# Proteins co-purifying with GFP-tagged FAN1 from nuclear extracts of human HEK293 cells (1 to 169 of 338)

FAN1 is a structure-specific endonuclease that helps repair DNA interstrand crosslinks and can excise extrahelical CAG repeats, whose expansion causes Huntington's disease. In these HEK293 cells, doxycycline switches on an eGFP-tagged FAN1 while an shRNA from the same construct suppresses the endogenous protein. Nuclei-enriched lysates were captured on GFP-binding beads. Parental HEK293 cells lacking the tagged protein went through the same procedure to reveal proteins that stick to the beads regardless of FAN1.

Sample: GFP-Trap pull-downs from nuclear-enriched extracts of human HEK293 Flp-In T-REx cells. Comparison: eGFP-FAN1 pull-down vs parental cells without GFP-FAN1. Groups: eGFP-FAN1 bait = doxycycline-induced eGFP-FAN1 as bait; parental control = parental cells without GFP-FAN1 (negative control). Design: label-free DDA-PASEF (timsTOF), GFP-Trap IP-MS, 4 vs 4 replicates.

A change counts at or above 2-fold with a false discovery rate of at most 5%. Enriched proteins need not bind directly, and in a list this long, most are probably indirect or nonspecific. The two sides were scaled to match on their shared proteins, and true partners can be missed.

Of 1246 proteins tested, 338 were enriched.

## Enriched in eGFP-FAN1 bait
PLEC Plectin | 55x, 4/4 agree
ZIC2 Zinc finger protein ZIC 2 | 55x, 4/4 agree
PRMT5 Protein arginine N-methyltransferase 5 | 43x, 4/4 agree
AHCYL1 S-adenosylhomocysteine hydrolase-like protein 1 | 34x, 4/4 agree
KPNA2 Importin subunit alpha-1 | 31x, 4/4 agree
EML4 Echinoderm microtubule-associated protein-like 4 | 25x, 4/4 agree
HSPA8 Heat shock cognate 71 kDa protein | 22x, 4/4 agree
KPNB1 Importin subunit beta-1 | 22x, 4/4 agree
NUP153 Nuclear pore complex protein Nup153 | 22x, 4/4 agree
USP9X Ubiquitin carboxyl-terminal hydrolase 9X | 21x, 4/4 agree
DEK Protein DEK | 19x, 4/4 agree
XRCC5 X-ray repair cross-complementing protein 5 | 18x, 4/4 agree
VARS1 Valine--tRNA ligase | 16x, 4/4 agree
LARP1 La-related protein 1 | 16x, 4/4 agree
SIN3A Paired amphipathic helix protein Sin3a | 15x, 4/4 agree
RPS27A Ubiquitin-ribosomal protein eS31 fusion protein | 14x, 4/4 agree
OTUB1 Ubiquitin thioesterase OTUB1 | 14x, 3/3 agree
OLA1 Obg-like ATPase 1 | 14x, 4/4 agree
DDB1 DNA damage-binding protein 1 | 14x, 4/4 agree
VIM Vimentin | 14x, 4/4 agree
PLD3 5'-3' exonuclease PLD3 | 13x, 3/3 agree
SATB2 DNA-binding protein SATB2 | 13x, 4/4 agree
MTA1 Metastasis-associated protein MTA1 | 13x, 4/4 agree
GTF3C1 General transcription factor 3C polypeptide 1 | 12x, 4/4 agree
TRIM28 Transcription intermediary factor 1-beta | 12x, 4/4 agree
GCN1 Stalled ribosome sensor GCN1 | 12x, 4/4 agree
RPS19 Small ribosomal subunit protein eS19 | 12x, 4/4 agree
NUP88 Nuclear pore complex protein Nup88 | 12x, 3/3 agree
HSPH1 Heat shock protein 105 kDa | 11x, 4/4 agree
PHF8 Histone lysine demethylase PHF8 | 11x, 4/4 agree
IPO7 Importin-7 | 11x, 4/4 agree
NUP214 Nuclear pore complex protein Nup214 | 11x, 4/4 agree
GPX4 Phospholipid hydroperoxide glutathione peroxidase GPX4 | 11x, 3/3 agree
RPS10 Small ribosomal subunit protein eS10 | 10x, 4/4 agree
EARS2 Nondiscriminating glutamyl-tRNA synthetase EARS2, mitochondrial | 10x, 4/4 agree
RRP12 RRP12-like protein | 10x, 4/4 agree
ANAPC7 Anaphase-promoting complex subunit 7 | 10x, 4/4 agree
KIFC1 Kinesin-like protein KIFC1 | 10x, 4/4 agree
KIF5B Kinesin-1 heavy chain | 9.9x, 3/3 agree
FLNA Filamin-A | 9.8x, 4/4 agree
TFAM Transcription factor A, mitochondrial | 9.5x, 4/4 agree
UHRF1 E3 ubiquitin-protein ligase UHRF1 | 9.4x, 4/4 agree
SMC2 Structural maintenance of chromosomes protein 2 | 9.4x, 4/4 agree
NSUN2 RNA cytosine C(5)-methyltransferase NSUN2 | 9.3x, 4/4 agree
MRPL12 Large ribosomal subunit protein bL12m | 9.1x, 4/4 agree
SARS2 Serine--tRNA ligase, mitochondrial | 9.1x, 4/4 agree
SMCHD1 Structural maintenance of chromosomes flexible hinge domain-containing protein 1 | 8.7x, 4/4 agree
FDFT1 Squalene synthase | 8.7x, 3/3 agree
GNL3 Guanine nucleotide-binding protein-like 3 | 8.7x, 4/4 agree
HDLBP Vigilin | 8.4x, 4/4 agree
RPS17 Small ribosomal subunit protein eS17 | 8.4x, 4/4 agree
GTF3C3 General transcription factor 3C polypeptide 3 | 8.3x, 4/4 agree
RPL17 Large ribosomal subunit protein uL22 | 8.1x, 4/4 agree
XRN2 5'-3' exoribonuclease 2 | 8.1x, 4/4 agree
ZMYM2 Zinc finger MYM-type protein 2 | 8x, 4/4 agree
SMC4 Structural maintenance of chromosomes protein 4 | 7.9x, 3/3 agree
CBX5 Chromobox protein homolog 5 | 7.9x, 4/4 agree
PCLAF PCNA-associated factor | 7.8x, 4/4 agree
RPS24 Small ribosomal subunit protein eS24 | 7.8x, 4/4 agree
BAZ1A Bromodomain adjacent to zinc finger domain protein 1A | 7.7x, 4/4 agree
BOD1L1 Biorientation of chromosomes in cell division protein 1-like 1 | 7.6x, 3/3 agree
NAP1L1 Nucleosome assembly protein 1-like 1 | 7.6x, 4/4 agree
XRCC6 X-ray repair cross-complementing protein 6 | 7.6x, 4/4 agree
MSH6 DNA mismatch repair protein Msh6 | 7.3x, 4/4 agree
PPP2CA Serine/threonine-protein phosphatase 2A catalytic subunit alpha isoform | 7.2x, 4/4 agree
DHX30 ATP-dependent RNA helicase DHX30 | 7x, 4/4 agree
CSDE1 Cold shock domain-containing protein E1 | 6.9x, 4/4 agree
KIF4A Chromosome-associated kinesin KIF4A | 6.9x, 4/4 agree
RPS16 Small ribosomal subunit protein uS9 | 6.9x, 4/4 agree
DDX24 ATP-dependent RNA helicase DDX24 | 6.9x, 4/4 agree
YBX1 Y-box-binding protein 1 | 6.7x, 4/4 agree
SKP1 S-phase kinase-associated protein 1 | 6.6x, 4/4 agree
PBX2 Pre-B-cell leukemia transcription factor 2 | 6.6x, 4/4 agree
GNPAT Dihydroxyacetone phosphate acyltransferase | 6.6x, 3/3 agree
PPP2R2A Serine/threonine-protein phosphatase 2A 55 kDa regulatory subunit B alpha isoform | 6.1x, 4/4 agree
PKM Pyruvate kinase PKM | 6.1x, 4/4 agree
VPS35 Vacuolar protein sorting-associated protein 35 | 6x, 3/3 agree
PHF6 PHD finger protein 6 | 6x, 4/4 agree
FBL rRNA 2'-O-methyltransferase fibrillarin | 5.8x, 4/4 agree
RPS4X Small ribosomal subunit protein eS4, X isoform | 5.8x, 4/4 agree
DNAJC7 DnaJ homolog subfamily C member 7 | 5.7x, 4/4 agree
KDM1A Lysine-specific histone demethylase 1A | 5.7x, 4/4 agree
RPS12 Small ribosomal subunit protein eS12 | 5.6x, 4/4 agree
WIZ Protein Wiz | 5.6x, 4/4 agree

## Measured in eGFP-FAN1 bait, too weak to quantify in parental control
FANCD2 Fanconi anemia group D2 protein | 4/4 replicates
PMS2 Mismatch repair endonuclease PMS2 | 4/4 replicates
PMS1 PMS1 protein homolog 1 | 4/4 replicates
MLH3 DNA mismatch repair protein Mlh3 | 4/4 replicates
PPM1G Protein phosphatase 1G | 4/4 replicates
MSH3 DNA mismatch repair protein Msh3 | 4/4 replicates
IRS4 Insulin receptor substrate 4 | 4/4 replicates
DCLRE1A DNA cross-link repair 1A protein | 4/4 replicates
WDR77 Methylosome protein WDR77 | 4/4 replicates
SIRT1 NAD-dependent protein deacetylase sirtuin-1 | 4/4 replicates
ANKHD1 Ankyrin repeat and KH domain-containing protein 1 | 4/4 replicates
DICER1 Endoribonuclease Dicer | 4/4 replicates
RECQL5 ATP-dependent DNA helicase Q5 | 4/4 replicates
HOXB6 Homeobox protein Hox-B6 | 4/4 replicates
RAD18 E3 ubiquitin-protein ligase RAD18 | 4/4 replicates
MBD1 Methyl-CpG-binding domain protein 1 | 4/4 replicates
BRIP1 Fanconi anemia group J protein | 4/4 replicates
STUB1 E3 ubiquitin-protein ligase CHIP | 4/4 replicates
CUL7 Cullin-7 | 4/4 replicates
GATB Glutamyl-tRNA(Gln) amidotransferase subunit B, mitochondrial | 4/4 replicates
HSPA4 Heat shock 70 kDa protein 4 | 4/4 replicates
USP7 Ubiquitin carboxyl-terminal hydrolase 7 | 4/4 replicates
BRCA1 Breast cancer type 1 susceptibility protein | 4/4 replicates
NRDC Nardilysin | 4/4 replicates
KPNA4 Importin subunit alpha-3 | 4/4 replicates
DCAF16 DDB1- and CUL4-associated factor 16 | 4/4 replicates
MGMT Methylated-DNA--protein-cysteine methyltransferase | 4/4 replicates
LTV1 Protein LTV1 homolog | 4/4 replicates
TIMELESS Protein timeless homolog | 4/4 replicates
ZNF24 Zinc finger protein 24 | 4/4 replicates
PPP6R3 Serine/threonine-protein phosphatase 6 regulatory subunit 3 | 4/4 replicates
PTCD3 Small ribosomal subunit protein mS39 | 4/4 replicates
USP48 Ubiquitin carboxyl-terminal hydrolase 48 | 4/4 replicates
HSPA4L Heat shock 70 kDa protein 4L | 4/4 replicates
MRPS5 Small ribosomal subunit protein uS5m | 4/4 replicates
APBA2 Amyloid-beta A4 precursor protein-binding family A member 2 | 4/4 replicates
ZNF711 Zinc finger protein 711 | 4/4 replicates
MRPS23 Small ribosomal subunit protein mS23 | 4/4 replicates
GATC Glutamyl-tRNA(Gln) amidotransferase subunit C, mitochondrial | 4/4 replicates
THUMPD3 tRNA (guanine(6)-N(2))-methyltransferase THUMP3 | 4/4 replicates
NR2F1 COUP transcription factor 1 | 4/4 replicates
MMTAG2 Multiple myeloma tumor-associated protein 2 | 4/4 replicates
HOXA13 Homeobox protein Hox-A13 | 4/4 replicates
POLRMT DNA-directed RNA polymerase, mitochondrial | 4/4 replicates
MCM2 DNA replication licensing factor MCM2 | 4/4 replicates
MRPS35 Small ribosomal subunit protein mS35 | 4/4 replicates
MCM7 DNA replication licensing factor MCM7 | 4/4 replicates
MRPS31 Small ribosomal subunit protein mS31 | 4/4 replicates
SET Protein SET | 4/4 replicates
GNL3L Guanine nucleotide-binding protein-like 3-like protein | 4/4 replicates
MRPS26 Small ribosomal subunit protein mS26 | 4/4 replicates
HOXC11 Homeobox protein Hox-C11 | 4/4 replicates
DDX50 ATP-dependent RNA helicase DDX50 | 4/4 replicates
CENPB Major centromere autoantigen B | 4/4 replicates
MCM6 DNA replication licensing factor MCM6 | 4/4 replicates
DCAF1 DDB1- and CUL4-associated factor 1 | 4/4 replicates
HOXC4 Homeobox protein Hox-C4 | 4/4 replicates
ARIH1 E3 ubiquitin-protein ligase ARIH1 | 4/4 replicates
MSANTD7 Myb/SANT-like DNA-binding domain-containing protein 7 | 4/4 replicates
MRPS17 Small ribosomal subunit protein uS17m | 4/4 replicates
STAU1 Double-stranded RNA-binding protein Staufen homolog 1 | 4/4 replicates
SRBD1 S1 RNA-binding domain-containing protein 1 | 4/4 replicates
PKN3 Serine/threonine-protein kinase N3 | 4/4 replicates
YBX3 Y-box-binding protein 3 | 4/4 replicates
MRPS14 Small ribosomal subunit protein uS14m | 4/4 replicates
TBC1D23 TBC1 domain family member 23 | 4/4 replicates
IPO8 Importin-8 | 4/4 replicates
NAP1L4 Nucleosome assembly protein 1-like 4 | 4/4 replicates
CDC23 Cell division cycle protein 23 homolog | 4/4 replicates
MRPS2 Small ribosomal subunit protein uS2m | 4/4 replicates
MRPS28 Small ribosomal subunit protein bS1m | 4/4 replicates
ANAPC1 Anaphase-promoting complex subunit 1 | 4/4 replicates
GTSE1 G2 and S phase-expressed protein 1 | 4/4 replicates
MRPS6 Small ribosomal subunit protein bS6m | 4/4 replicates
TYSND1 Peroxisomal leader peptide-processing protease | 4/4 replicates
PIP5K1A Phosphatidylinositol 4-phosphate 5-kinase type-1 alpha | 4/4 replicates
TSR1 Pre-rRNA-processing protein TSR1 homolog | 4/4 replicates
PWP1 Periodic tryptophan protein 1 homolog | 4/4 replicates
SKI Ski oncogene | 4/4 replicates
FLII Protein flightless-1 homolog | 4/4 replicates
TARBP2 RISC-loading complex subunit TARBP2 | 4/4 replicates
MRPS11 Small ribosomal subunit protein uS11m | 4/4 replicates
KPNA3 Importin subunit alpha-4 | 4/4 replicates
RPA1 Replication protein A 70 kDa DNA-binding subunit | 4/4 replicates
HUWE1 E3 ubiquitin-protein ligase HUWE1 | 4/4 replicates

The Fanconi anaemia protein FANCD2 and the mismatch-repair factors PMS2, PMS1, MLH3 and MSH3 were found only with the bait, as was the crosslink-repair nuclease DCLRE1A; the deubiquitinase USP9X was also strongly enriched. Abundant proteins that often bind affinity beads nonspecifically, such as plectin, vimentin, HSPA8 and ribosomal proteins, also score highly here. Enrichment over the parental control does not by itself show direct binding to FAN1.